# LZIC, Protein LZIC in Homo sapiens [Q8WZA0] (entries 1 to 231 of 694)

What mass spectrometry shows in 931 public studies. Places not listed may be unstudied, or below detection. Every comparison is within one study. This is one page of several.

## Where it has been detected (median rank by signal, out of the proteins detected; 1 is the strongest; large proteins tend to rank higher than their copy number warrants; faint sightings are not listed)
- stem cell-derived islets; rank 590 of 4700 (1 study)
- 2-cell embryo; rank 750 of 6100 (1 study)
- double-positive cells; rank 730 of 5800 (1 study)
- iPSC-derived dopaminergic neurons; rank 960 of 8800 (1 study)
- neurons; rank 790 of 5800 (1 study)
- germinal vesicle oocytes; rank 920 of 6000 (1 study)
- telencephalic organoids; rank 910 of 5900 (1 study)
- head and neck squamous cell carcinoma tumor; rank 1200 of 9200 (1 study)
- red blood cells; rank 350 of 840 (3 studies, 340 to 390)
- blastocyst; rank 960 of 5800 (1 study)
- lentoid bodies; rank 1200 of 8700 (1 study)
- VL-17A cells; rank 1100 of 6100 (1 study)
- RC-K8 cells; rank 1200 of 7800 (1 study)
- BLM cells; rank 1300 of 7700 (1 study)
- leukemic stem/progenitor cells; rank 1300 of 7800 (1 study)
- vertebra; rank 1100 of 5700 (1 study)
- placenta barrier model; rank 1200 of 7000 (1 study)
- kidney endothelial cells; rank 1300 of 8500 (1 study)
- SK-MEL-28 cells; rank 1500 of 11000 (1 study)
- intestine; rank 690 of 2200 (1 study)
- lung endothelial cells; rank 1400 of 8500 (1 study)
- mobilized peripheral blood CD34+ cells; rank 1400 of 8300 (1 study)
- cardiac endothelial cells; rank 1400 of 8400 (1 study)
- OCI-Ly1 cells; rank 1400 of 7900 (1 study)
- iPSC-derived midbrain dopaminergic neurons; rank 1300 of 6800 (2 studies, 1000 to 1600)
- brain endothelial cells; rank 1400 of 8500 (1 study)
- LNCaP AI cells; rank 1300 of 6700 (1 study)
- ovarian clear cell carcinoma cells; rank 1200 of 6100 (1 study)
- SEM cells; rank 1500 of 8100 (1 study)
- blood platelets; rank 830 of 2600 (4 studies, 750 to 1400)
- blood; rank 510 of 950 (1 study)
- stem cell-derived cardiomyocyte aggregates; rank 1000 of 4000 (1 study)
- blood outgrowth endothelial cells; rank 1500 of 8300 (1 study)
- OVCAR-3 cells; rank 1300 of 6000 (2 studies, 740 to 1800)
- T-ALL cells; rank 1400 of 7500 (1 study)
- subcutaneous adipose tissue; rank 1200 of 4800 (2 studies, 640 to 1700)
- liver endothelial cells; rank 1500 of 8400 (1 study)
- lung; rank 1600 of 8800 (3 studies, 1300 to 2700)
- skin organoid epidermis; rank 1400 of 7100 (1 study)
- HCA2 fibroblasts; rank 770 of 2000 (1 study)
- LGG275 astrocytoma cells; rank 1300 of 5300 (1 study)
- high-grade glioma; rank 1200 of 4600 (1 study)
- iPSC-derived neural cells; rank 1600 of 8300 (1 study)
- LPS141 cells; rank 1500 of 6600 (1 study)
- pancreatic cancer cell lines; rank 1100 of 3500 (1 study)
- H1299 cells; rank 1600 of 7300 (3 studies, 1500 to 2000)
- JJN-3 cells; rank 1700 of 8400 (1 study)
- teratoma; rank 1100 of 3400 (1 study)
- synovial fibroblasts; rank 1200 of 4100 (2 studies, 510 to 1900)
- jejunal enterocytes; rank 1500 of 6200 (1 study)
- testis; rank 1400 of 5700 (1 study)
- peripheral blood mononuclear cells; rank 1500 of 6300 (3 studies, 920 to 2100)
- endothelial colony forming cells; rank 1700 of 8300 (1 study)
- reticulocytes; rank 660 of 1200 (1 study)
- myotubes; rank 1300 of 4800 (1 study)
- Panc-1 cells; rank 1400 of 5600 (8 studies, middle half 1300 to 1800)
- Ewing sarcoma cells; rank 1700 of 7300 (1 study)
- blood serum; rank 710 of 1300 (1 study)
- SKOV3-IP1 cells; rank 1600 of 6300 (1 study)
- HCT-15 cells; rank 1500 of 5900 (2 studies, 220 to 2800)
- ABC-1 cells; rank 1100 of 3300 (1 study)
- H441 cells; rank 1700 of 7700 (2 studies, 1400 to 2100)
- aortic endothelial cells; rank 1600 of 6100 (2 studies, 1400 to 1700)
- meninges; rank 1100 of 3100 (1 study)
- Jurkat cells; rank 1600 of 5900 (18 studies, middle half 1200 to 2000)
- medulloblastoma tumor; rank 1900 of 8300 (1 study)
- foreskin fibroblasts; rank 1700 of 7200 (1 study)
- BT-549 cells; rank 1700 of 7000 (3 studies, 1500 to 3200)
- A549 cells (Homo sapiens with Simian adenovirus Y25 with Severe acute respiratory syndrome coronavirus 2); rank 1700 of 6400 (1 study)
- cortical organoids; rank 1500 of 4900 (4 studies, 770 to 2100)
- epidermis of skin equivalent; rank 1300 of 3700 (1 study)
- K562 cells; rank 1600 of 5900 (21 studies, middle half 1300 to 1800)
- microglia; rank 1800 of 7200 (1 study)
- platelets; rank 1200 of 3500 (5 studies, 680 to 1600)
- pelvis; rank 1600 of 5400 (1 study)
- hepatocyte-like cells; rank 1200 of 3300 (1 study)
- cervical squamous cell carcinoma cells; rank 1700 of 6300 (1 study)
- MFM223 and MDA-MB-231 cells; rank 1800 of 6900 (1 study)
- A2780 cells; rank 1800 of 7300 (3 studies, 1200 to 3100)
- hepatic progenitor cells; rank 1300 of 3400 (1 study)
- luminal progenitor cells; rank 1700 of 5800 (1 study)
- C3A cells; rank 1300 of 3400 (1 study)
- NT2 cells; rank 1700 of 6100 (2 studies, 1200 to 2200)
- bone marrow reticulocytes; rank 930 of 1700 (1 study)
- HFFF-TERT fibroblasts (Homo sapiens with human cytomegalovirus); rank 1700 of 5800 (1 study)
- HCC1937 cells; rank 1400 of 4100 (1 study)
- AC16 cells (Homo sapiens with Severe acute respiratory syndrome coronavirus 2); rank 1500 of 4400 (1 study)
- HGEK-16 gingival keratinocytes (Homo sapiens with Aggregatibacter aphrophilus with Aggregatibacter actinomycetemcomitans); rank 1300 of 3300 (1 study)
- BT-474 cells; rank 1800 of 6100 (3 studies, 1800 to 2700)
- medulla oblongata; rank 1200 of 2900 (1 study)
- HGEK-16 gingival keratinocytes (Homo sapiens with Aggregatibacter actinomycetemcomitans); rank 1300 of 3300 (1 study)
- HGEK-16 gingival keratinocytes (Homo sapiens with Aggregatibacter aphrophilus); rank 1300 of 3300 (1 study)
- substantia nigra; rank 1700 of 5200 (1 study)
- blood neutrophils; rank 1500 of 4100 (5 studies, 1000 to 2100)
- SK-N-BE(2)-C cells; rank 1600 of 4700 (1 study)
- breast; rank 1800 of 5900 (3 studies, 1800 to 3500)
- cancer-associated fibroblasts; rank 1900 of 6700 (2 studies, 1600 to 2200)
- neutrophils; rank 1300 of 3200 (3 studies, 960 to 1500)
- 1321N1 cells; rank 2400 of 11000 (1 study)
- neural progenitor cells; rank 1900 of 6500 (4 studies, 880 to 2800)
- IMR-90 cells; rank 2000 of 7500 (1 study)
- left ventricle myocardium; rank 1200 of 2800 (1 study)
- cartilage chondrocytes; rank 1300 of 3100 (1 study)
- kidney; rank 1500 of 3900 (3 studies, 1400 to 2200)
- iPSC-derived astrocytes (Homo sapiens with JC polyomavirus); rank 2100 of 7600 (1 study)
- U1 cells (Homo sapiens with Human immunodeficiency virus 1); rank 1900 of 6400 (1 study)
- dermal microvascular endothelial cells; rank 2000 of 6700 (2 studies, 1800 to 2100)
- Huh7 xenograft tumor (Homo sapiens with Mus musculus); rank 1600 of 4400 (1 study)
- heart left ventricle; rank 1800 of 5500 (3 studies, 1300 to 3300)
- SNU-387 cells; rank 1900 of 6300 (2 studies, 1400 to 2400)
- COR-L24 cells; rank 2200 of 8500 (1 study)
- infrarenal aorta; rank 1200 of 2300 (1 study)
- skin-derived mast cells; rank 1600 of 4100 (1 study)
- CD4+CCR6+ T cells; rank 1700 of 5000 (1 study)
- U937 cells; rank 1800 of 5400 (6 studies, 1600 to 2600)
- skull; rank 1600 of 4200 (2 studies, 1100 to 2000)
- colorectal cancer organoids; rank 1900 of 6200 (3 studies, 1400 to 4400)
- fibroblasts (Homo sapiens with human cytomegalovirus); rank 2000 of 6600 (1 study)
- pancreatic duct-like organoids; rank 1800 of 5200 (2 studies, 1700 to 1800)
- MelJuSo cells; rank 2000 of 6700 (1 study)
- Huh7 cells; rank 2100 of 7400 (8 studies, middle half 1800 to 2800)
- EA.hy926 cells; rank 2200 of 7900 (2 studies, 1500 to 2900)
- tear fluid; rank 1400 of 3100 (3 studies, 1000 to 1600)
- naive T cells; rank 1800 of 5400 (1 study)
- monocytes; rank 1500 of 3400 (2 studies, 1100 to 1800)
- carotid atherosclerotic plaque; rank 1700 of 4400 (1 study)
- medulloblastoma; rank 2200 of 7700 (2 studies, 1800 to 2600)
- coronary artery endothelial cells; rank 1700 of 4800 (2 studies, 1500 to 1900)
- dermal fibroblasts; rank 1900 of 5700 (6 studies, 1500 to 3500)
- skin; rank 1700 of 4500 (4 studies, 770 to 2200)
- iPSC-derived retinal pigment epithelium; rank 2200 of 7600 (1 study)
- cardiac organoids; rank 1800 of 5200 (2 studies, 1600 to 2100)
- HPAF-II cells; rank 1800 of 4900 (1 study)
- U2OS cells; rank 2000 of 5900 (16 studies, middle half 1800 to 2400)
- CCRF-CEM cells; rank 1600 of 3600 (1 study)
- SK-MEL-239 cells; rank 1800 of 4700 (1 study)
- T24 cells; rank 2000 of 5700 (3 studies, 1000 to 2300)
- cortical neurons; rank 1200 of 2200 (1 study)
- pancreatic β-like cell spheroids; rank 1300 of 2400 (1 study)
- HFFF2 cells; rank 2100 of 6700 (1 study)
- PANC-1 and stellate cell co-culture; rank 1200 of 2000 (1 study)
- left ventricle; rank 1800 of 5000 (5 studies, 1500 to 2200)
- EBC-1 cells; rank 1800 of 5000 (2 studies, 1100 to 2500)
- SNU-C5 cells (Homo sapiens with Escherichia coli); rank 2500 of 9100 (1 study)
- lymphoma cell lines; rank 2500 of 9100 (1 study)
- organotypic epidermis; rank 2100 of 6700 (1 study)
- hESC-derived organoids; rank 2200 of 7200 (1 study)
- skeletal muscle; rank 1600 of 3700 (6 studies, 1100 to 2400)
- occipital artery; rank 1700 of 4200 (1 study)
- SaOS-2 cells; rank 1900 of 5400 (2 studies, 1400 to 2400)
- HSB-2 cells; rank 1500 of 3300 (1 study)
- NCI-H1975 cells; rank 2300 of 7900 (1 study)
- cerebellum; rank 1500 of 3300 (2 studies, 1300 to 1700)
- HFFF2 cells (Homo sapiens with Human betaherpesvirus 5); rank 2200 of 6800 (1 study)
- colon goblet cells; rank 2100 of 6800 (1 study)
- SK-N-SH cells (Homo sapiens with Severe acute respiratory syndrome coronavirus 2); rank 1800 of 4600 (1 study)
- anterior lens capsule; rank 1900 of 5500 (1 study)
- cerebral organoids; rank 2000 of 5700 (8 studies, middle half 1500 to 2200)
- SH-SY5Y cells; rank 2300 of 7500 (13 studies, middle half 1700 to 2600)
- frontal lobe; rank 1400 of 3000 (1 study)
- surgical drain fluid; rank 1100 of 1700 (1 study)
- HepG2 cells; rank 2100 of 6200 (19 studies, middle half 1700 to 3000)
- BeWo b30 cells; rank 1700 of 4000 (1 study)
- SK-MEL-2 cells; rank 2100 of 6600 (1 study)
- pancreatic tumor; rank 2400 of 8200 (2 studies, 1700 to 3100)
- HGEK-16 gingival keratinocytes; rank 1500 of 3100 (1 study)
- monocyte-derived macrophages; rank 2000 of 5700 (5 studies, 1900 to 2800)
- jejunal mucosa; rank 2100 of 6400 (1 study)
- A549-hACE2 cells (Homo sapiens with Severe acute respiratory syndrome coronavirus 2); rank 2200 of 6700 (1 study)
- Ewing sarcoma xenograft tumors (Homo sapiens with Mus musculus); rank 2000 of 5600 (1 study)
- mitral valve; rank 1500 of 3000 (1 study)
- U-87 MG cells; rank 2400 of 7900 (2 studies, 2300 to 2400)
- DAOY cells; rank 2100 of 5900 (2 studies, 1300 to 2800)
- iPSC-derived midbrain progenitor cells; rank 2200 of 6700 (1 study)
- air-liquid interface bronchial epithelial cultures (Homo sapiens with Rhinovirus C); rank 1200 of 1900 (1 study)
- HT-29 cells; rank 2400 of 8300 (4 studies, 1900 to 3000)
- HFF-1 cells; rank 2000 of 5400 (3 studies, 1800 to 3300)
- mural thrombus; rank 1100 of 1700 (1 study)
- skin fibroblasts; rank 1800 of 4500 (6 studies, 1200 to 2800)
- brain organoids (Homo sapiens with Oropouche virus); rank 2000 of 5200 (1 study)
- HFFF-TERT fibroblasts; rank 2200 of 6900 (2 studies, 1800 to 2700)
- MV4-11 cells; rank 2200 of 6300 (6 studies, 1300 to 4100)
- colon submucosa/wall; rank 1500 of 3000 (1 study)
- memory T cells; rank 2000 of 5500 (1 study)
- glioblastoma cells; rank 2200 of 6800 (4 studies, 2100 to 2700)
- SNU-C5 cells; rank 2400 of 8000 (1 study)
- heart; rank 1500 of 3100 (2 studies, 850 to 2200)
- SK-BR-3 cells; rank 2000 of 5700 (2 studies, 700 to 3400)
- A549-hACE2 cells; rank 2200 of 6700 (1 study)
- midbrain organoids; rank 1800 of 4400 (2 studies, 1700 to 1900)
- gastric cancer cell lines; rank 2400 of 7500 (1 study)
- WM239A cells; rank 2300 of 7200 (1 study)
- prostate cancer cells; rank 2700 of 9600 (1 study)
- GP2d cells; rank 2200 of 6200 (1 study)
- 143B cells; rank 1900 of 4500 (1 study)
- RPMI-8226 cells; rank 2200 of 6200 (2 studies, 1700 to 2600)
- UM-UC-3 cells; rank 2000 of 5200 (1 study)
- DLD-1 cells; rank 2300 of 6600 (5 studies, 2200 to 4300)
- KARPAS-45 cells; rank 1600 of 3400 (1 study)
- kidney tubulointerstitium; rank 2300 of 6800 (1 study)
- OCI-AML3 cells; rank 1800 of 4100 (3 studies, 1300 to 3300)
- ovarian tumor; rank 2400 of 7300 (3 studies, 2100 to 3300)
- bone marrow mesenchymal stromal cells; rank 2100 of 5800 (1 study)
- MO3.13 cells; rank 1400 of 2400 (2 studies, 750 to 2000)
- NALM-6 cells; rank 2500 of 8100 (1 study)
- BEAS-2B cells; rank 2000 of 5100 (2 studies, 1600 to 2400)
- SET-2 cells; rank 2100 of 5900 (1 study)
- prefrontal cortex; rank 2600 of 8500 (1 study)
- retinal pigment epithelium; rank 2400 of 7100 (1 study)
- oocytes; rank 1200 of 1900 (1 study)
- cerebral cortex; rank 2100 of 5500 (4 studies, 1400 to 3800)
- MOLT-4 cells; rank 2100 of 5600 (2 studies, 1400 to 2800)
- pericytes (Homo sapiens with Human immunodeficiency virus 1 with Severe acute respiratory syndrome coronavirus 2); rank 2300 of 6500 (1 study)
- bone marrow leukemic blasts; rank 1300 of 2200 (1 study)
- conventional CD4+ T cells; rank 1500 of 3000 (1 study)
- BT40 cells; rank 1900 of 4600 (1 study)
- colon cancer cells; rank 2200 of 6100 (1 study)
- induced neurons; rank 2300 of 6700 (4 studies, 840 to 3400)
- A431 cells; rank 2200 of 6200 (2 studies, 2100 to 2300)
- pancreatic islets; rank 1900 of 4700 (3 studies, 1100 to 2600)
- AC16 cells; rank 2300 of 6500 (2 studies, 2100 to 2500)
- LOUCY cells; rank 1700 of 3600 (1 study)
- P12-ICHIKAWA cells; rank 1600 of 3300 (1 study)
- pancreatic stellate cells; rank 1900 of 4200 (1 study)
- kidney organoids; rank 1800 of 3800 (2 studies, 1100 to 2500)
- colorectal tumor; rank 2200 of 6100 (3 studies, 2100 to 2900)
- Expi293F cells; rank 1700 of 3400 (1 study)
- HEK293T cells; rank 2200 of 5700 (35 studies, middle half 1500 to 2900)
- pericytes (Homo sapiens with Severe acute respiratory syndrome coronavirus 2); rank 2300 of 6500 (1 study)
- AMO-1 cells; rank 2100 of 5300 (1 study)
- perirhinal cortex; rank 2000 of 4900 (1 study)